Equus caballus GOLGB1 – golgin B1 [ENSECAP00000007604]

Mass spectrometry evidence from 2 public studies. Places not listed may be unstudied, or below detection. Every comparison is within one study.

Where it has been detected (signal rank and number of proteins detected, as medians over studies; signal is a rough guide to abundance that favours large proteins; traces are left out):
myofibroblasts; no. 710 of 3200 (1 study)
right atrium; no. 1200 of 4800 (1 study)
left atrium; no. 1200 of 4500 (1 study)
right ventricle; no. 1200 of 4600 (1 study)
left ventricle; no. 1200 of 4500 (1 study)